## SNRPB2 U2 small nuclear ribonucleoprotein B'' in Homo sapiens (entries 1 to 279 of 837)

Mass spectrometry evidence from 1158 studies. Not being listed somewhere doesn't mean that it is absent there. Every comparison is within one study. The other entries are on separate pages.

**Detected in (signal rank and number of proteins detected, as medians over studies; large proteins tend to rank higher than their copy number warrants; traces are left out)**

• Mast97 cells [rank 130 of 8700 (1 study)]
• KCNR cells [rank 130 of 8700 (1 study)]
• MAST109 cells [rank 140 of 8700 (1 study)]
• Flp-In T-REx 293 cells [rank 400 of 8300 (1 study)]
• colon organoids [rank 440 of 7500 (1 study)]
• Merkel cell carcinoma xenograft tumor (Homo sapiens with Mus musculus) [rank 540 of 11000 (1 study)]
• frontal lobe [rank 300 of 3000 (1 study)]
• SK-MEL-147 cells [rank 530 of 8000 (1 study)]
• mobilized peripheral blood CD34+ cells [rank 560 of 8300 (1 study)]
• BLM cells [rank 580 of 7700 (1 study)]
• lymphoma cell lines [rank 630 of 9100 (1 study)]
• leukemic stem/progenitor cells [rank 590 of 7800 (1 study)]
• CD4+ CAR-T cells [rank 490 of 5100 (1 study)]
• neurons [rank 520 of 5800 (1 study)]
• Flp-In 293 cells [rank 620 of 7700 (1 study)]
• double-positive cells [rank 540 of 5800 (1 study)]
• H1792 cells [rank 390 of 2900 (1 study)]
• A431 cells [rank 650 of 7900 (3 studies, 600 to 1300)]
• trophectoderm-like cells [rank 680 of 8600 (1 study)]
• IMR-90 cells [rank 650 of 7500 (1 study)]
• mammary xenograft tumor (Homo sapiens with Mus musculus) [rank 700 of 8100 (1 study)]
• breast cell lines [rank 390 of 2300 (1 study)]
• telencephalic organoids [rank 610 of 5900 (1 study)]
• NCI-H1975 cells [rank 740 of 7900 (1 study)]
• HEK293 Flp-In cells [rank 780 of 8400 (1 study)]
• MUTZ-3 cells [rank 550 of 4200 (1 study)]
• OCI-Ly1 cells [rank 770 of 7900 (1 study)]
• T-ALL cells [rank 780 of 7500 (1 study)]
• OV231 cells [rank 780 of 7200 (1 study)]
• OV81.2 cells [rank 790 of 7200 (1 study)]
• CHME3 cells [rank 580 of 3800 (1 study)]
• KM12C cells [rank 800 of 6800 (1 study)]
• MD55A3 cells [rank 860 of 7700 (1 study)]
• Huh7 cells (Homo sapiens with MERS coronavirus) [rank 830 of 6900 (1 study)]
• KM12SM cells [rank 830 of 6700 (1 study)]
• A549 cells (Homo sapiens with Influenza A virus) [rank 860 of 7100 (4 studies, 380 to 1800)]
• hippocampal graft (Homo sapiens with Mus musculus) [rank 900 of 7600 (1 study)]
• SK-N-BE(2)-C cells [rank 710 of 4700 (1 study)]
• HT-1080 cells [rank 740 of 5000 (5 studies, 560 to 1700)]
• LNCaP AI cells [rank 870 of 6700 (1 study)]
• A375R cells [rank 800 of 5600 (1 study)]
• BE(2)-C cells [rank 800 of 5400 (2 studies, 680 to 910)]
• SEM cells [rank 980 of 8100 (1 study)]
• LPS141 cells [rank 900 of 6600 (1 study)]
• ES-2 cells [rank 770 of 4800 (1 study)]
• skin tumor [rank 890 of 6500 (1 study)]
• HMy2.C1R cells [rank 980 of 7700 (1 study)]
• Ramos cells [rank 760 of 4500 (5 studies, 510 to 1300)]
• CD8+ CAR-T cells [rank 900 of 6400 (1 study)]
• SK-N-BE(2) cells [rank 920 of 6600 (2 studies, 440 to 1400)]
• IGROV1 cells [rank 820 of 5200 (1 study)]
• NCI-H660 cells [rank 1100 of 9500 (1 study)]
• cholangiocytes [rank 1000 of 7500 (1 study)]
• MM6 cells [rank 910 of 5900 (1 study)]
• DAOY cells [rank 910 of 5900 (2 studies, 690 to 1100)]
• prostate cancer cells [rank 1100 of 8400 (2 studies, 810 to 1400)]
• neural progenitor cells [rank 920 of 5700 (5 studies, 550 to 1400)]
• hematopoietic stem cells [rank 720 of 3500 (1 study)]
• TIG-3 cells [rank 1000 of 6700 (1 study)]
• T cells [rank 790 of 4000 (7 studies, 620 to 1300)]
• urothelial tumoroids [rank 770 of 3800 (1 study)]
• SiHa cells (Homo sapiens with Human papillomavirus type 16) [rank 790 of 3900 (1 study)]
• PEO1 cells [rank 1000 of 6300 (1 study)]
• RMG-1 cells [rank 640 of 2500 (1 study)]
• Mono-Mac-6 cells [rank 980 of 6000 (1 study)]
• OCI-AML2 cells [rank 920 of 5200 (2 studies, 760 to 1100)]
• VCaP cells [rank 1100 of 7100 (1 study)]
• LP-1 cells [rank 1100 of 8100 (1 study)]
• UT-7 cells [rank 980 of 5900 (1 study)]
• pluripotent stem cells [rank 960 of 5600 (1 study)]
• Huh7 cells (Homo sapiens with SARS coronavirus) [rank 1000 of 6500 (1 study)]
• SW480 cells [rank 1100 of 6700 (8 studies, middle half 890 to 1200)]
• articular chondrocytes [rank 1100 of 7200 (1 study)]
• SW620 cells [rank 1000 of 6500 (5 studies, 650 to 1300)]
• iPSC-derived dopaminergic neurons [rank 1200 of 8800 (1 study)]
• Ewing sarcoma cells [rank 1100 of 7300 (1 study)]
• Ewing sarcoma xenograft tumors (Homo sapiens with Mus musculus) [rank 970 of 5600 (1 study)]
• OMM2.5 cells [rank 760 of 3400 (1 study)]
• ventricular zone [rank 670 of 2600 (1 study)]
• THP-1 cells (Homo sapiens with Semliki Forest virus) [rank 930 of 4900 (1 study)]
• MDA-MB-435 cells [rank 600 of 2000 (1 study)]
• HEK293 cells [rank 1000 of 6000 (47 studies, middle half 830 to 1300)]
• A549-ACE2 cells (Homo sapiens with Severe acute respiratory syndrome coronavirus 2) [rank 1000 of 5700 (3 studies, 740 to 1600)]
• CD4+ T cells [rank 960 of 5200 (4 studies, 650 to 1300)]
• acute myeloid leukemia cells [rank 880 of 4300 (1 study)]
• transplanted colon organoids [rank 920 of 4700 (1 study)]
• KG-1 cells [rank 1000 of 6000 (1 study)]
• A549-ACE2 cells (Homo sapiens with Severe acute respiratory syndrome-related coronavirus) [rank 1000 of 5700 (1 study)]
• MEG-01 cells [rank 1200 of 7300 (2 studies, 1000 to 1300)]
• iPSC-derived cardiac cells [rank 1100 of 6800 (1 study)]
• gastric cancer cell lines [rank 1200 of 7500 (1 study)]
• PLB-985 cells [rank 1000 of 5900 (1 study)]
• bone marrow [rank 840 of 3800 (2 studies, 540 to 1200)]
• cortical plate [rank 690 of 2600 (1 study)]
• HEL92.1.7 cells [rank 1000 of 5800 (1 study)]
• Huh7 cells [rank 1200 of 6900 (13 studies, middle half 1100 to 1300)]
• OCI-AML5 cells [rank 1100 of 5900 (1 study)]
• peripheral blood AML blasts [rank 1000 of 5500 (1 study)]
• CaOV3 cells [rank 990 of 5000 (1 study)]
• SKM-1 cells [rank 1100 of 6000 (1 study)]
• iPSC-derived cardiomyocyte differentiation culture [rank 920 of 4400 (1 study)]
• HCT-15 cells [rank 1100 of 5900 (2 studies, 570 to 1600)]
• SK-MEL-2 cells [rank 1100 of 6600 (1 study)]
• KG-1a cells [rank 1100 of 6000 (1 study)]
• PL-21 cells [rank 1100 of 5700 (1 study)]
• MV4-11 cells [rank 1200 of 6700 (5 studies, 530 to 1400)]
• retina [rank 920 of 4100 (2 studies, 610 to 1200)]
• urothelial tumor cells [rank 880 of 3700 (1 study)]
• Kasumi-1 cells [rank 970 of 4500 (3 studies, 850 to 1100)]
• SF188 cells [rank 760 of 2800 (1 study)]
• OPM-2 cells [rank 1300 of 8100 (1 study)]
• A549-ACE2 cells [rank 1100 of 5700 (3 studies, 730 to 1600)]
• Jurkat cells [rank 1000 of 5000 (18 studies, middle half 690 to 1200)]
• pheochromocytoma cells [rank 890 of 3600 (1 study)]
• HAP1 cells [rank 1200 of 7000 (11 studies, middle half 950 to 1400)]
• SKOV3-IP1 cells [rank 1200 of 6300 (1 study)]
• NIH:OVCAR-3 cells [rank 1000 of 4900 (1 study)]
• T24 cells [rank 1200 of 6400 (2 studies)]
• imBMEP-A cells [rank 880 of 3500 (1 study)]
• B cells [rank 1000 of 4400 (2 studies, 730 to 1300)]
• pericytes [rank 1200 of 6500 (1 study)]
• neural stem cells [rank 1400 of 8400 (2 studies, 1200 to 1600)]
• pericytes (Homo sapiens with Human immunodeficiency virus 1 with Severe acute respiratory syndrome coronavirus 2) [rank 1200 of 6500 (1 study)]
• JHOC-5 cells [rank 1300 of 6900 (2 studies, 1000 to 1500)]
• HL-60 cells [rank 1100 of 5400 (5 studies, 780 to 1400)]
• T-REx-293 cells [rank 1300 of 7100 (2 studies, 320 to 2200)]
• HEK293T cells [rank 1100 of 5300 (45 studies, middle half 940 to 1400)]
• ML-2 cells [rank 1200 of 5800 (1 study)]
• SET-2 cells [rank 1200 of 5900 (1 study)]
• regulatory T cells [rank 860 of 3100 (1 study)]
• dermal lymphatic endothelial cells [rank 1100 of 4600 (1 study)]
• HD-MB03 cells [rank 1000 of 4300 (2 studies, 480 to 1500)]
• EOL-1 cells [rank 1200 of 5900 (1 study)]
• OVSAHO cells [rank 1100 of 5000 (1 study)]
• ME-1 cells [rank 1200 of 5800 (1 study)]
• colon goblet cells [rank 1300 of 6800 (1 study)]
• HCC1937 cells [rank 990 of 4100 (1 study)]
• patient-derived glioblastoma cells [rank 1000 of 4100 (1 study)]
• nasal epithelium ALI culture [rank 1000 of 4300 (1 study)]
• conventional CD4+ T cells [rank 860 of 3000 (1 study)]
• brain organoids (Homo sapiens with Oropouche virus) [rank 1100 of 5200 (1 study)]
• KURAMOCHI cells [rank 1100 of 5100 (1 study)]
• N/TERT-1 keratinocytes [rank 1300 of 6900 (1 study)]
• WM239A cells [rank 1300 of 7200 (1 study)]
• OCI cells [rank 850 of 2900 (1 study)]
• NCI-H2030 cells [rank 1200 of 5600 (2 studies, 1100 to 1300)]
• HEL cells [rank 1200 of 5500 (1 study)]
• A375 cells [rank 1200 of 5600 (16 studies, middle half 840 to 1900)]
• SD-1 cells [rank 1200 of 5700 (1 study)]
• CuFi-5 cells [rank 970 of 3700 (1 study)]
• MM.1S cells [rank 1200 of 5600 (8 studies, middle half 880 to 1600)]
• blastocyst [rank 1200 of 5800 (1 study)]
• glioblastoma primary cells [rank 900 of 3200 (1 study)]
• BPH1 cells [rank 640 of 1600 (1 study)]
• 143B cells [rank 1100 of 4500 (1 study)]
• intrahepatic cholangiocarcinoma cell lines [rank 830 of 2700 (1 study)]
• pericytes (Homo sapiens with Severe acute respiratory syndrome coronavirus 2) [rank 1300 of 6500 (1 study)]
• Huh7 cells (Homo sapiens with Zika virus) [rank 690 of 1800 (1 study)]
• Huh7 xenograft tumor (Homo sapiens with Mus musculus) [rank 1100 of 4400 (1 study)]
• QBI-293 cells [rank 1400 of 7000 (1 study)]
• astrocytes (Homo sapiens with Human immunodeficiency virus 1 with Severe acute respiratory syndrome coronavirus 2) [rank 1200 of 5600 (1 study)]
• SW480 and SW620 cells [rank 980 of 3700 (1 study)]
• MOLM-13 cells [rank 1400 of 7600 (2 studies, 1200 to 1600)]
• OVCAR-3 cells [rank 1500 of 8700 (2 studies, 930 to 2100)]
• MFM223 and MDA-MB-231 cells [rank 1400 of 6900 (1 study)]
• PC-3 cells [rank 1300 of 6600 (8 studies, middle half 1100 to 1600)]
• colorectal tumor [rank 1000 of 4000 (3 studies, 900 to 2000)]
• nasal epithelium ALI culture (Homo sapiens with Severe acute respiratory syndrome coronavirus 2) [rank 1100 of 4300 (1 study)]
• medulloblastoma tumor [rank 1500 of 8300 (1 study)]
• SaOS-2 cells [rank 1200 of 5400 (2 studies, 670 to 1700)]
• K562 cells [rank 1300 of 6000 (22 studies, middle half 1100 to 1700)]
• A549 cells (Homo sapiens with Severe acute respiratory syndrome coronavirus 2) [rank 1100 of 4500 (3 studies, 1100 to 1400)]
• ChiPS4 cells [rank 1000 of 3900 (1 study)]
• SCC61 cells [rank 950 of 3300 (1 study)]
• SH-SY5Y cells [rank 1400 of 7300 (14 studies, middle half 930 to 1800)]
• induced pluripotent stem cells [rank 1400 of 7200 (19 studies, middle half 1100 to 1800)]
• RS4;11 cells [rank 1300 of 5800 (1 study)]
• A2780 cells [rank 1400 of 7300 (3 studies, 600 to 1500)]
• peripheral blood mononuclear cells [rank 1300 of 6300 (3 studies, 730 to 2500)]
• embryoid bodies [rank 1400 of 7200 (1 study)]
• H441 cells [rank 1500 of 7600 (3 studies, 420 to 3500)]
• cultured cancer cells [rank 1600 of 8300 (1 study)]
• SIG-M5 cells [rank 1300 of 5800 (1 study)]
• RD cells [rank 1500 of 7700 (2 studies, 960 to 2100)]
• AC16 cells (Homo sapiens with Severe acute respiratory syndrome coronavirus 2) [rank 1100 of 4400 (1 study)]
• THP-1 cells [rank 1200 of 5000 (16 studies, middle half 940 to 1500)]
• diffuse intrinsic pontine glioma cells [rank 880 of 2600 (1 study)]
• H460 cells [rank 1200 of 4800 (2 studies, 580 to 1800)]
• HSMM-C3 cells [rank 1100 of 4100 (1 study)]
• MelJuSo cells [rank 1200 of 5000 (2 studies, 740 to 1700)]
• bladder cancer cell lines [rank 1200 of 4900 (1 study)]
• ovarian tumor [rank 1500 of 7300 (3 studies, 950 to 2200)]
• AMO-1 cells [rank 1100 of 3900 (2 studies, 690 to 1500)]
• MCF7 cells [rank 1200 of 4400 (34 studies, middle half 1000 to 1400)]
• hepatic progenitor cells [rank 1000 of 3400 (1 study)]
• AC16 cells [rank 1400 of 6500 (2 studies)]
• low-grade serous ovarian carcinoma cell lines [rank 1300 of 5500 (1 study)]
• SW1990 cells [rank 1500 of 7000 (1 study)]
• stem cell-derived cerebral organoids [rank 1300 of 5600 (1 study)]
• OMM2.3 cells [rank 1000 of 3300 (1 study)]
• RH36 cells [rank 1200 of 4300 (1 study)]
• colon cancer cells [rank 1400 of 6100 (1 study)]
• HT-29 cells [rank 1500 of 7100 (6 studies, 830 to 3100)]
• differentiated neural progenitor cells [rank 1400 of 5900 (1 study)]
• hESC-derived organoids [rank 1500 of 7200 (1 study)]
• NCI-H23 cells [rank 1400 of 6100 (2 studies, 1100 to 1700)]
• OCI-AML3 cells [rank 1200 of 4300 (3 studies, 1200 to 1900)]
• AML cells [rank 1400 of 5800 (4 studies, 770 to 3000)]
• LS180 cells [rank 1900 of 11000 (1 study)]
• tonsil [rank 1100 of 3600 (2 studies, 960 to 1200)]
• LNCaP cells [rank 1400 of 6300 (5 studies, 490 to 3000)]
• HaCaT cells [rank 1300 of 4900 (6 studies, 1100 to 1700)]
• 451Lu cells [rank 1100 of 4000 (1 study)]
• HBEC3-KT cells [rank 1200 of 4600 (1 study)]
• pancreas [rank 1300 of 5400 (4 studies, 630 to 4000)]
• THP-1 macrophages [rank 1300 of 4900 (7 studies, 330 to 3500)]
• A1847 cells [rank 1200 of 4400 (1 study)]
• U937 cells [rank 1300 of 5400 (6 studies, 350 to 2800)]
• lung adenocarcinoma cells [rank 1600 of 7100 (2 studies, 1100 to 2000)]
• VL-17A cells [rank 1400 of 6100 (1 study)]
• ovary [rank 1100 of 3600 (2 studies, 880 to 1300)]
• NALM-6 cells [rank 1700 of 8100 (1 study)]
• CD8+ T cells [rank 950 of 2600 (3 studies, 690 to 1200)]
• RCC4 cells [rank 1500 of 6300 (1 study)]
• 293T cells (Homo sapiens with Severe acute respiratory syndrome coronavirus 2) [rank 1600 of 7600 (1 study)]
• iPSC-derived myoblasts [rank 1400 of 5700 (1 study)]
• astrocytes (Homo sapiens with Severe acute respiratory syndrome coronavirus 2) [rank 1400 of 5600 (1 study)]
• A549 cells (Homo sapiens with Influenza B virus) [rank 1400 of 5300 (1 study)]
• KM12 cells [rank 1400 of 5500 (2 studies, 700 to 2100)]
• MOLT-4 cells [rank 1400 of 5600 (2 studies, 950 to 1900)]
• KM12L4a cells [rank 1400 of 5600 (1 study)]
• Huh7 cells (Homo sapiens with Severe acute respiratory syndrome coronavirus 2) [rank 1500 of 5900 (2 studies, 1100 to 1800)]
• pancreatic β-like cell spheroids [rank 920 of 2400 (1 study)]
• HPAF-II cells [rank 1200 of 3800 (2 studies, 1000 to 1300)]
• pancreatic neuroendocrine neoplasm [rank 1600 of 7000 (1 study)]
• coronary artery smooth muscle cells [rank 1100 of 3600 (2 studies, 1100 to 1200)]
• intermediate monocytes [rank 1200 of 4100 (1 study)]
• Panc-1 cells [rank 1400 of 5300 (7 studies, 920 to 2700)]
• HepG2 cells [rank 1500 of 5800 (21 studies, middle half 1100 to 1700)]
• HaCaT cells (Homo sapiens with Human alphaherpesvirus 1) [rank 1500 of 5800 (1 study)]
• JeKo-1 cells [rank 1400 of 5500 (1 study)]
• SNU-C5 cells (Homo sapiens with Escherichia coli) [rank 1800 of 9100 (1 study)]
• glioma stem cells [rank 1600 of 7000 (3 studies, 1400 to 2400)]
• NCI-H292 cells [rank 1500 of 6000 (1 study)]
• amniotic fluid cells [rank 1000 of 2700 (1 study)]
• CD34+ hematopoietic stem/progenitor cells [rank 1600 of 7000 (1 study)]
• SK-N-BE(2) cells (Homo sapiens with Human alphaherpesvirus 3) [rank 1500 of 5600 (1 study)]
• cerebral organoids [rank 1400 of 5400 (9 studies, middle half 1300 to 1700)]
• MDA-MB-436 cells [rank 800 of 1600 (1 study)]
• Expi293F cells [rank 1200 of 3400 (1 study)]
• iPS cells [rank 1200 of 3800 (4 studies, 1200 to 1700)]
• melanoma tumor [rank 1000 of 2700 (1 study)]
• induced neurons [rank 1600 of 6700 (4 studies, 1400 to 2600)]
• HCT116 cells [rank 1400 of 5100 (34 studies, middle half 1100 to 1700)]
• LS1034 cells [rank 1800 of 7900 (1 study)]
• SK-MEL-28 cells [rank 1700 of 7000 (2 studies, 620 to 2700)]
• HSC-6 cells [rank 1100 of 3200 (1 study)]
• brain endothelial cells [rank 1800 of 8500 (1 study)]
• A549 cells [rank 1600 of 6300 (28 studies, middle half 1100 to 2100)]
• 293T cells [rank 1500 of 5400 (2 studies, 1200 to 1700)]
• melanoma [rank 1700 of 7300 (3 studies, 1600 to 3300)]
• RKO cells [rank 1500 of 5200 (9 studies, middle half 1400 to 1600)]
• TEX cells [rank 1700 of 6800 (1 study)]
• Huh7 cells (Homo sapiens with Dengue virus) [rank 860 of 1800 (1 study)]
• SK-HEP-1 cells [rank 1200 of 3600 (1 study)]
• embryonic stem cells [rank 1700 of 7100 (6 studies, 720 to 2200)]
• myotubes [rank 1400 of 4800 (1 study)]
• MCF10A cells [rank 1200 of 3400 (9 studies, middle half 1100 to 1700)]
• CD8+ T cell clones [rank 1100 of 2800 (1 study)]
• A549 cells (Homo sapiens with Human adenovirus C serotype 5) [rank 1500 of 5600 (1 study)]
• WM-266-4 cells [rank 1000 of 2500 (1 study)]
• oral squamous cell carcinoma [rank 1400 of 4600 (1 study)]
• naive B cells [rank 1200 of 3300 (2 studies, 830 to 1500)]
• iPSC-derived cardiomyocytes [rank 1600 of 6100 (6 studies, 1100 to 2500)]
• SNU-C5 cells [rank 1900 of 8000 (1 study)]
• head and neck squamous cell carcinoma tumor [rank 2000 of 9200 (1 study)]
• LS174T cells [rank 1400 of 4700 (2 studies, 1200 to 1700)]
• HK-2 cells (Homo sapiens with Severe acute respiratory syndrome coronavirus 2) [rank 1400 of 4300 (1 study)]
• memory T cells [rank 1600 of 5500 (1 study)]